== Plasma metabolites of female mice after intraperitoneal Fasnall (HILIC LC-MS/MS, negative ion mode) ==

Adult female mice received a single intraperitoneal dose of 10 mg/kg Fasnall in DMSO:PBS, and blood was drawn by cardiac puncture with EDTA over the following hours to extract plasma metabolites in methanol. Fasnall was first described as a fatty acid synthase inhibitor, but it acts on mitochondrial respiratory Complex I, which raises NADH and lowers tricarboxylic acid cycle intermediates. This targeted panel measures polar metabolites that ionize in negative mode.

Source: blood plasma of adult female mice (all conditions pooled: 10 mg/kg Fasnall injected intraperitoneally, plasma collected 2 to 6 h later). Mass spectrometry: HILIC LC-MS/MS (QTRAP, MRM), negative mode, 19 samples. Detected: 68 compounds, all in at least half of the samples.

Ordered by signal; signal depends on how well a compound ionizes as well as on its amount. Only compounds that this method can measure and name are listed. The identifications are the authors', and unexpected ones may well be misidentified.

Lactic acid; Citric acid or Isocitric acid; Glucose; Mannose; Uric acid; Taurine; Citric acid; Malic acid; Succinic acid; Xanthine; Palmitic acid; Uridine; Citrulline; Phenylalanine; Palmitoleic acid; Xanthosine; Glycerol 3-phosphate.
Isocitric acid; 3-Hydroxybutyric acid; GSSG; cis-Aconitic acid; 2-Oxoglutaric acid; Fumaric acid; AMP; 3-Hydroxyisobutyric acid; Myristic acid; Glutamic acid; Stearic acid; Cystine; N-Acetylleucine; Propionic acid; dGDP; Orotic acid; 2-Hydroxybutyric acid.
Asparagine; N-Acetylaspartic acid; Mannitol; Aspartic acid; Phosphoethanolamine; Sorbitol; Butyric acid; O-Acetylserine; Indole-3-carboxylic acid; N-Acetylglycine; Phosphoenolpyruvic acid; Dihydroxyacetone phosphate; Glycerol 1-phosphate; Deoxyuridine; IMP; Glucose 1-phosphate; Methylmalonic acid.
Pyruvic acid; Hippuric acid; Phosphocreatine; Glucose 6-phosphate; UDP-glucose; Fructose; 2-Hydroxyisocaproic acid; Pyroglutamic acid; GMP; UDP-N-acetylglucosamine; FAD; NAD+; Cholic acid; Formylmethionine; N-Formylleucine; UTP; Glucono-1,5-lactone.

Lactate leads the list, followed by citrate and glucose, then other TCA cycle acids such as malate and succinate and the purine breakdown products urate and xanthine, as expected for circulating plasma. Intracellular species such as nucleotides appear only at trace levels.